Title: Human pancreatic stellate cell secretome: SHP2 inhibitor SHP099 versus vehicle

Human pancreatic stellate cells were treated with SHP099 or DMSO vehicle, and proteins in the conditioned medium were compared. SHP099 is an allosteric inhibitor of the phosphatase SHP2 (PTPN11), which is needed to pass signals from growth factor receptors such as the PDGF receptors to RAS–MAPK.

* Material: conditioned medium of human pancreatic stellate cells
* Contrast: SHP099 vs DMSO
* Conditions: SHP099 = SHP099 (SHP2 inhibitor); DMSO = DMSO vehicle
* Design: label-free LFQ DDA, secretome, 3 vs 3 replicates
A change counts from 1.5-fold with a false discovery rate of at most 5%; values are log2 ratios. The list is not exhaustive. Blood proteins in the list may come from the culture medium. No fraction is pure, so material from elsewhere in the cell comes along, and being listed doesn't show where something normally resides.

Of 2060 proteins compared, 33 were higher and 96 lower in “SHP099” than in “DMSO”.

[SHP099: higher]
* SARNP – SAP domain-containing ribonucleoprotein; +1.6, 3/3 agree
* UMPS – Uridine 5'-monophosphate synthase; +1.5, 3/3 agree
* HMGA1 – High mobility group protein HMG-I/HMG-Y; +1.4, 3/3 agree
* CTNND1 – Catenin delta-1; +1.4, 3/3 agree
* RPL36 – Large ribosomal subunit protein eL36; +1.4, 3/3 agree
* FAU – Ubiquitin-like FUBI-ribosomal protein eS30 fusion protein; +1.4, 3/3 agree
* ARFGAP3 – ADP-ribosylation factor GTPase-activating protein 3; +1.3, 3/3 agree
* CCDC22 – Coiled-coil domain-containing protein 22; +1.3, 3/3 agree
* ATP5F1A – ATP synthase F(1) complex subunit alpha, mitochondrial; +1.3, 3/3 agree
* RPL29 – Large ribosomal subunit protein eL29; +1.2, 3/3 agree
* H1-5 – Histone H1.5; +1.1, 3/3 agree
* TGM2 – Protein-glutamine gamma-glutamyltransferase 2; +1.0, 3/3 agree
* MTHFD1 – C-1-tetrahydrofolate synthase, cytoplasmic; +1.0, 3/3 agree
* TUBB2A – Tubulin beta-2A chain; +1.0, 3/3 agree
* HNRNPH1 – Heterogeneous nuclear ribonucleoprotein H; +0.9, 3/3 agree
* MYL9 – Myosin regulatory light polypeptide 9; +0.9, 3/3 agree
* RPL19 – Large ribosomal subunit protein eL19; +0.9, 3/3 agree
* RPL7 – Large ribosomal subunit protein uL30; +0.9, 3/3 agree
* RPS20 – Small ribosomal subunit protein uS10; +0.9, 3/3 agree
* SNRPD3 – Small nuclear ribonucleoprotein Sm D3; +0.9, 3/3 agree
* RPL7A – Large ribosomal subunit protein eL8; +0.8, 3/3 agree
* ABCE1 – ATP-binding cassette sub-family E member 1; +0.8, 3/3 agree
* RPL30 – Large ribosomal subunit protein eL30; +0.8, 3/3 agree
* GALK1 – Galactokinase; +0.7, 3/3 agree
* RPL13 – Large ribosomal subunit protein eL13; +0.7, 3/3 agree
* RPL18A – Large ribosomal subunit protein eL20; +0.7, 3/3 agree
* ANXA1 – Annexin A1; +0.7, 3/3 agree
* RPS13 – Small ribosomal subunit protein uS15; +0.7, 3/3 agree
* RPL18 – Large ribosomal subunit protein eL18; +0.6, 3/3 agree
* PAPSS2 – Bifunctional 3'-phosphoadenosine 5'-phosphosulfate synthase 2; +0.6, 3/3 agree
* RPL35A – Large ribosomal subunit protein eL33; +0.6, 3/3 agree
* RPL6 – Large ribosomal subunit protein eL6; +0.6, 3/3 agree
* STAT1 – Signal transducer and activator of transcription 1-alpha/beta; +0.6, 3/3 agree

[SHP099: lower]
* COPS8 – COP9 signalosome complex subunit 8; -1.5, 3/3 agree
* PDGFRA – Platelet-derived growth factor receptor alpha; -1.4, 2/2 agree
* YBX3 – Y-box-binding protein 3; -1.4, 3/3 agree
* FSTL1 – Follistatin-related protein 1; -1.3, 3/3 agree
* STC1 – Stanniocalcin-1; -1.3, 3/3 agree
* STC2 – Stanniocalcin-2; -1.3, 3/3 agree
* CTSL – Procathepsin L; -1.3, 3/3 agree
* INHBA – Inhibin beta A chain; -1.3, 3/3 agree
* MAN1A1 – Mannosyl-oligosaccharide 1,2-alpha-mannosidase IA; -1.2, 3/3 agree
* GGH – Gamma-glutamyl hydrolase; -1.2, 3/3 agree
* ABI3BP – Target of Nesh-SH3; -1.2, 3/3 agree
* TNFAIP6 – Tumor necrosis factor-inducible gene 6 protein; -1.2, 3/3 agree
* FST – Follistatin; -1.2, 3/3 agree
* MFAP5 – Microfibrillar-associated protein 5; -1.2, 3/3 agree
* RNASET2 – Ribonuclease T2; -1.2, 3/3 agree
* IGFBP7 – Insulin-like growth factor-binding protein 7; -1.2, 3/3 agree
* COL4A1 – Collagen alpha-1(IV) chain; -1.2, 3/3 agree
* MYCBP – c-Myc-binding protein; -1.0, 3/3 agree
* DKK3 – Dickkopf-related protein 3; -1.0, 3/3 agree
* ASPH – Aspartyl/asparaginyl beta-hydroxylase; -1.0, 3/3 agree
* TMSB4X – Thymosin beta-4; -1.0, 3/3 agree
* GALNT2 – Polypeptide N-acetylgalactosaminyltransferase 2; -1.0, 3/3 agree
* TRIP6 – Thyroid receptor-interacting protein 6; -1.0, 3/3 agree
* DKK1 – Dickkopf-related protein 1; -1.0, 3/3 agree
* ADAMTS1 – A disintegrin and metalloproteinase with thrombospondin motifs 1; -1.0, 3/3 agree
* B2M – Beta-2-microglobulin; -1.0, 3/3 agree
* ATP6AP2 – Renin receptor; -1.0, 3/3 agree
* LTBP2 – Latent-transforming growth factor beta-binding protein 2; -1.0, 3/3 agree
* MFGE8 – Lactadherin; -1.0, 3/3 agree
* CASP3 – Caspase-3; -1.0, 3/3 agree
* THBS2 – Thrombospondin-2; -1.0, 3/3 agree
* LAMA4 – Laminin subunit alpha-4; -0.9, 3/3 agree
* PAMR1 – Inactive serine protease PAMR1; -0.9, 3/3 agree
* MMP2 – 72 kDa type IV collagenase; -0.9, 3/3 agree
* LOXL2 – Lysyl oxidase homolog 2; -0.9, 3/3 agree
* CCN1 – CCN family member 1; -0.9, 3/3 agree
* PROS1 – Vitamin K-dependent protein S; -0.9, 3/3 agree
* MDK – Midkine; -0.9, 3/3 agree
* PTX3 – Pentraxin-related protein PTX3; -0.9, 3/3 agree
* LAMA1 – Laminin subunit alpha-1; -0.9, 3/3 agree
* CLEC3B – Tetranectin; -0.9, 3/3 agree
* LAMC1 – Laminin subunit gamma-1; -0.9, 3/3 agree
* CDH13 – Cadherin-13; -0.9, 3/3 agree
* ECM1 – Extracellular matrix protein 1; -0.9, 3/3 agree
* NBL1 – Neuroblastoma suppressor of tumorigenicity 1; -0.9, 3/3 agree
* CHCHD2/CHCHD2P9 – Coiled-coil-helix-coiled-coil-helix domain-containing protein 2; -0.9, 3/3 agree
* MARCKS – Myristoylated alanine-rich C-kinase substrate; -0.9, 3/3 agree
* COL1A1 – Collagen alpha-1(I) chain; -0.9, 3/3 agree
* FBN2 – Fibrillin-2; -0.8, 3/3 agree
* SCUBE3 – Signal peptide, CUB and EGF-like domain-containing protein 3; -0.8, 3/3 agree
* FBN1 – Fibrillin-1; -0.8, 3/3 agree
* VCAN – Versican core protein; -0.8, 3/3 agree
* C1S – Complement C1s subcomponent; -0.8, 3/3 agree
* MMP1 – Interstitial collagenase; -0.8, 3/3 agree
* PCOLCE – Procollagen C-endopeptidase enhancer 1; -0.8, 3/3 agree
* BGN – Biglycan; -0.8, 3/3 agree
* ADAMTS12 – A disintegrin and metalloproteinase with thrombospondin motifs 12; -0.8, 3/3 agree
* PLAUR – Urokinase plasminogen activator surface receptor; -0.8, 3/3 agree
* CST3 – Cystatin-C; -0.8, 3/3 agree
* IGFBP4 – Insulin-like growth factor-binding protein 4; -0.8, 3/3 agree
* CCN2 – CCN family member 2; -0.8, 3/3 agree
* LAMB1 – Laminin subunit beta-1; -0.8, 3/3 agree
* GRN – Progranulin; -0.8, 3/3 agree
* THBS1 – Thrombospondin-1; -0.8, 3/3 agree
* TIMP2 – Metalloproteinase inhibitor 2; -0.8, 3/3 agree
* PTGDS – Prostaglandin-H2 D-isomerase; -0.8, 3/3 agree
* LAMA2 – Laminin subunit alpha-2; -0.8, 3/3 agree
* GREM1 – Gremlin-1; -0.8, 3/3 agree
* NID1 – Nidogen-1; -0.8, 3/3 agree
* HGF – Hepatocyte growth factor; -0.8, 3/3 agree
* PAPPA – Pappalysin-1; -0.8, 3/3 agree
* TPP1 – Tripeptidyl-peptidase 1; -0.8, 3/3 agree
* CTSA – Lysosomal protective protein; -0.8, 3/3 agree
* CTSB – Cathepsin B; -0.7, 3/3 agree
* ATP6AP1 – V-type proton ATPase subunit S1; -0.7, 3/3 agree
* QSOX1 – Sulfhydryl oxidase 1; -0.7, 3/3 agree
* EFEMP2 – EGF-containing fibulin-like extracellular matrix protein 2; -0.7, 3/3 agree
* GPC1 – Glypican-1; -0.7, 3/3 agree
* LTBP1 – Latent-transforming growth factor beta-binding protein 1; -0.7, 3/3 agree
* SFRP1 – Secreted frizzled-related protein 1; -0.7, 3/3 agree
* PROCR – Endothelial protein C receptor; -0.7, 3/3 agree
* COL3A1 – Collagen alpha-1(III) chain; -0.7, 3/3 agree
* HTRA1 – Serine protease HTRA1; -0.7, 3/3 agree
* COL5A1 – Collagen alpha-1(V) chain; -0.7, 3/3 agree
* COL5A2 – Collagen alpha-2(V) chain; -0.7, 3/3 agree
* H3-3A/H3C15/H3-4/… – Histone H3.3; -0.7, 3/3 agree
* APP – Amyloid-beta precursor protein; -0.7, 3/3 agree
* COL12A1 – Collagen alpha-1(XII) chain; -0.7, 3/3 agree
* AGRN – Agrin; -0.6, 3/3 agree
* TFPI2 – Tissue factor pathway inhibitor 2; -0.6, 3/3 agree
* SERPINF1 – Pigment epithelium-derived factor; -0.6, 3/3 agree
* YWHAZ – 14-3-3 protein zeta/delta; -0.6, 3/3 agree
* SPARC – SPARC; -0.6, 3/3 agree
* COL6A1 – Collagen alpha-1(VI) chain; -0.6, 3/3 agree
* COL6A2 – Collagen alpha-2(VI) chain; -0.6, 3/3 agree
* SPON2 – Spondin-2; -0.6, 3/3 agree

Decreases fall mainly on secreted and matrix proteins: activin A, follistatin, stanniocalcins 1 and 2, DKK1 and DKK3, IGFBP7, collagens and laminins, along with PDGF receptor alpha. Most increases are ribosomal and nuclear proteins such as HMGA1 and histone H1.5. These probably come from cells releasing or leaking contents, and should not be read as increased secretion.